Pseudomonas aeruginosa Putative dienelactone hydrolase family protein (PA14_43840)

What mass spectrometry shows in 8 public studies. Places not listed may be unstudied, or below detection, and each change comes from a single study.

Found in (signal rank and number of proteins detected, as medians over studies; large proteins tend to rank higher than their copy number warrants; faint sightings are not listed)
pellicle biofilm	#120 of 1800 (1 study)
cultured cells	#360 of 2600 (7 studies, 240 to 510)

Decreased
3 h vs 1 h of growth, in Pseudomonas aeruginosa PA14 liquid cultures: 1.5-fold (n=4)